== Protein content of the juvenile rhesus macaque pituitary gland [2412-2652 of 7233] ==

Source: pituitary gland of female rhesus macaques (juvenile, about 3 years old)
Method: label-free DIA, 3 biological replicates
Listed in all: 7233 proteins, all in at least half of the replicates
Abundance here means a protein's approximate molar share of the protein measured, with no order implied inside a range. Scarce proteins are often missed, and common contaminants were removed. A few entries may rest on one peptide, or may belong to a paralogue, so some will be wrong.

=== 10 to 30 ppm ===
Immunglobulin light chain variable region (A0A0H4LDP9)
A0A1D5Q043
A0A1D5Q0C7
A0A1D5Q0F3
A0A1D5Q0R1
A0A1D5Q2E5
A0A1D5Q3Z5
A0A1D5Q656
A0A1D5Q6A8
A0A1D5Q801
A0A1D5Q9J2
A0A1D5QA63
A0A1D5QC65
A0A1D5QC82
A0A1D5QDY6
A0A1D5QF29
A0A1D5QGA5
A0A1D5QJ52
A0A1D5QJU5
A0A1D5QKM8
A0A1D5QL84
A0A1D5QLH9
A0A1D5QQR2
A0A1D5QUA2
A0A1D5R1Y1
A0A1D5R2U1
A0A1D5R4E3
A0A1D5RG16
A0A1D5RHL4
A0A1D5RJI4
L-aminoadipate-semialdehyde dehydrogenase-phosphopantetheinyl transferase (AASDHPPT)
ATP binding cassette subfamily A member 8 (ABCA8)
F-actin cross-linking protein (ACTN2)
Actin-related protein 10 (ACTR10)
Adipose-secreted signaling protein (ADISSP)
N(4)-(Beta-N-acetylglucosaminyl)-L-asparaginase (AGA)
Protein argonaute-1 (AGO1)
Aldehyde dehydrogenase 1 family member A3 (ALDH1A3)
aldehyde dehydrogenase (NAD(+)) (ALDH1B1)
AP-1 complex subunit mu-2 (AP1M2)
AP-3 complex subunit sigma-1 (AP3S1)
Apelin (APLN)
ADP-ribosylation factor GTPase-activating protein 3 (ARFGAP3)
Armadillo repeat containing X-linked 1 (ARMCX1)
Sugar phosphate phosphatase (ARMT1)
Calcium-transporting ATPase (ATP2B4)
Vasopressin V1b receptor (AVPR1B)
Beta-1,3-glucosyltransferase (B3GLCT)
BolA-like protein 2 (BOLA2)
Protein C10 (C11H12orf57)
Cytochrome c oxidase assembly factor 1 homolog (C7orf44)
Carbamoyl-phosphate synthetase 2, aspartate transcarbamylase, and dihydroorotase (CAD)
Caprin-1 isoform 2 (CAPRIN1)
Caveolin-1 (CAV1)
CD2 associated protein (CD2AP)
Craniofacial development protein 1 (CFDP1)
Charged multivesicular body protein 4C (CHMP4C)
Claudin (CLDN3)
Cytochrome c oxidase assembly factor 6 homolog (COA6)
Collagen type IV alpha 5 chain (COL4A5)
Coatomer subunit gamma (COPG2)
Coronin (CORO7)
Cytochrome c oxidase assembly protein COX16 homolog, mitochondrial (COX16)
Complexin-2 (CPLX2)
cAMP responsive element binding protein 1 (CREB1)
Crk-like protein (CRKL)
Cleavage stimulation factor subunit 2 (CSTF2)
Cleavage stimulation factor subunit 2 tau variant (CSTF2T)
Spliceosome-associated protein CWC15 homolog (CWC15)
Dynactin subunit 4 (DCTN4)
Derlin (DERL2)
Deoxyguanosine kinase (DGUOK)
Trans-1,2-dihydrobenzene-1,2-diol dehydrogenase (DHDH)
D-aminoacyl-tRNA deacylase 2 (DTD2)
Dual specificity protein phosphatase (DUSP3)
Dynein light chain Tctex-type 3 (DYNLT3)
Delta(3)-Delta(2)-enoyl-CoA isomerase (ECI2)
GDP-fucose protein O-fucosyltransferase 1 (EGK_02521)
Phosphatidylinositol transfer protein beta isoform (EGK_02900)
MICAL-like protein 1 (EGK_03028)
Neuroblast differentiation-associated protein AHNAK (EGK_06115)
Nucleoporin Nup160 (EGK_06282)
RRM domain-containing protein (EGK_06290)
Microtubule-associated protein (EGK_08845)
UDP-glucose ceramide glucosyltransferase-like 1 (EGK_09412)
small monomeric GTPase (EGK_10043)
Deoxyribonuclease-2-alpha (EGK_10180)
GDP-fucose protein O-fucosyltransferase 2 (EGK_13169)
WD repeat domain phosphoinositide-interacting protein 2 (EGK_13448)
Complement factor B (EGK_14738)
GOLD domain-containing protein (EGK_18416)
Epiplakin (EGK_19348)
DUF4605 domain-containing protein (EGK_19771)
Protein LAS1-like protein (EGK_20580)
EH domain containing 2 (EHD2)
Translation initiation factor eIF2B subunit alpha (EIF2B1)
Eukaryotic translation initiation factor 4 gamma 3 (EIF4G3)
ERO1-like protein alpha (ERO1A)
F6RGF9
F6RV68
F6S521
F6UQ65
F6W1Y8
F6W271
F7AHN7
15-oxoprostaglandin 13-reductase (F7BC73)
F7BG53
F7D7T3
F7GX71
F7GYP6
F7H2K5
F7HIJ0
Family with sequence similarity 114 member A1 (FAM114A1)
Glycosaminoglycan xylosylkinase (FAM20B)
DEAH-box helicase 35 (FAM83D)
Farnesyl pyrophosphate synthase (FDPS)
FGF1 intracellular binding protein (FIBP)
Protein flightless-1 homolog (FLII)
Folate hydrolase 1 (FOLH1B)
Galactokinase (GALK1)
Guided entry of tail-anchored proteins factor 1 (GET1)
folate gamma-glutamyl hydrolase (GGH)
GTPase, IMAP family member 4 (GIMAP4)
Alpha-galactosidase (GLA)
glutaminase (GLS)
G protein subunit alpha i3 (GNAI3)
Golgi phosphoprotein 3 (GOLPH3)
Golgi SNAP receptor complex member 1 (GOSR1)
Glypican-4 (GPC4)
Transcription initiation factor IIA subunit 2 (GTF2A2)
H9H2M7
HID1 domain containing (HID1)
Adenosine 5'-monophosphoramidase HINT3 (HINT3)
High mobility group protein B3 (HMGB3)
Heteroous nuclear ribonucleoprotein L like (HNRNPLL)
Homer protein homolog 3 (HOMER3)
Scaffold protein ILK (ILK)
Integrin alpha-1 (ITGA1)
Junction plakoglobin (JUP)
Lysine-specific histone demethylase (KDM1A)
LLGL scribble cell polarity complex component 1 (LLGL1)
Lectin, mannose binding 2 like (LMAN2L)
Chorionic somatomammotropin hormone 2 (LOC114669819)
AAA+ ATPase domain-containing protein (LOC114674453)
LSM12 homolog (LSM12)
U6 snRNA-associated Sm-like protein LSm2 (LSM2)
Latent-transforming growth factor beta-binding protein 4 (LTBP4)
Cation-dependent mannose-6-phosphate receptor (M6PR)
Microtubule-associated protein 1S (MAP1S)
Dual specificity mitogen-activated protein kinase kinase 2 (MAP2K2)
Dual specificity mitogen-activated protein kinase kinase 4 (MAP2K4)
Membrane bound transcription factor peptidase, site 1 (MBTPS1)
Methylmalonyl-CoA epimerase, mitochondrial (MCEE)
Calcium uniporter protein (MCU)
Lactadherin isoform a (MFGE8)
Mitofusin 1 (MFN1)
Transport and Golgi organization protein 1 homolog (MIA3)
Acyltransferase (MOGAT3)
Mortality factor 4-like protein 2 (MORF4L2)
Mannose-P-dolichol utilization defect 1 protein (MPDU1)
MAGUK p55 scaffold protein 2 (MPP2)
Methylthioribose-1-phosphate isomerase (MRI1)
28S ribosomal protein S36, mitochondrial (MRPS36)
Ribosome-recycling factor, mitochondrial (MRRF)
RNA-binding protein Musashi homolog 1 (MSI1)
Maturin (MTURN)
Myosin-IIIa (MYO3A)
non-specific serine/threonine protein kinase (MYO3B)
Unconventional myosin-Va (MYO5A)
Unconventional myosin-Vb (MYO5B)
Myelin transcription factor 1 like (MYT1L)
NCK associated protein 1 like (NCKAP1L)
Nuclear distribution protein nudE-like 1 (NDEL1)
NADH dehydrogenase [ubiquinone] 1 alpha subcomplex subunit 11 (NDUFA11)
Nestin (NES)
Nischarin (NISCH)
Glycylpeptide N-tetradecanoyltransferase (NMT1)
Sterol-4-alpha-carboxylate 3-dehydrogenase, decarboxylating (NSDHL)
diphosphoinositol-polyphosphate diphosphatase (NUDT4)
Nucleoporin 133 (NUP133)
Nuclear pore complex protein Nup155 (NUP155)
Protein O-GlcNAcase (OGA)
Pyruvate carboxylase (PC)
Propionyl-CoA carboxylase alpha chain, mitochondrial (PCCA)
ethanolamine-phosphate cytidylyltransferase (PCYT2)
Protein disulfide-isomerase A5 (PDIA5)
Peroxisomal trans-2-enoyl-CoA reductase (PECR)
Peroxisomal ATPase PEX6 (PEX6)
Phytanoyl-CoA hydroxylase-interacting protein (PHYHIP)
Plakophilin 2 (PKP2)
Plexin-B2 (PLXNB2)
Plexin C1 (PLXNC1)
DNA-directed RNA polymerase subunit (POLR2I)
Amidophosphoribosyltransferase (PPAT)
protein-serine/threonine phosphatase (PPM1G)
Pre-mRNA-processing factor 40 homolog A (PRPF40A)
small monomeric GTPase (RAB8A)
Geranylgeranyl transferase type-2 subunit alpha (RABGGTA)
Guanine nucleotide exchange factor MSS4 (RABIF)
RNA-binding protein 25 (RBM25)
Receptor expression-enhancing protein (REEP1)
Regucalcin (RGN)
Rho-related GTP-binding protein RhoC (RHOC)
Synembryn (RIC8A)
Regulation of nuclear pre-mRNA domain-containing protein (RPRD1A)
SR-related CTD associated factor 8 (SCAF8)
Translocation protein SEC63 homolog (SEC63)
Nucleoporin SEH1 (SEH1L)
Glia-derived nexin (SERPINE2)
Serpin family F member 1 (SERPINF1)
Serpin family F member 2 (SERPINF2)
Small G protein signaling modulator 3 (SGSM3)
SH3 domain-containing kinase-binding protein 1 (SH3KBP1)
SH3 domain and tetratricopeptide repeats 2 (SH3TC2)
Arachidonate--CoA ligase (SLC27A1)
Solute carrier family 35 member F6 (SLC35F6)
Small ArfGAP2 (SMAP2)
Sphingomyelin phosphodiesterase (SMPD1)
Sphingomyelin phosphodiesterase 3 (SMPD3)
Small nuclear ribonucleoprotein E (SNRPE)
Sorting nexin-11 (SNX11)
Sorting nexin (SNX9)
Protein SON isoform F (SON)
Syntaxin-binding protein 3 (STXBP3)
Syntaxin-binding protein 5 (STXBP5)
Sad1 and UNC84 domain containing 1 (SUN1)
Symplekin (SYMPK)
E3 ubiquitin-protein ligase synoviolin (SYVN1)
Acyl-coenzyme A thioesterase THEM4 (THEM4)
Mitochondrial import inner membrane translocase subunit (TIMM10)
TIP41-like protein (TIPRL)
Transmembrane protein 11 (TMEM11)
Protein disulfide-isomerase TMX3 (TMX3)
Tenascin-R (TNR)
Translocating chain-associated membrane protein (TRAM1)
Ubiquitin domain-containing protein UBFD1 (UBFD1)
Ubiquitin carboxyl-terminal hydrolase (USP15)
ATPase WRNIP1 (WRNIP1)
5'-3' exoribonuclease (XRN2)
Protein YIPF (YIPF4)
YTH domain-containing family protein (YTHDC1)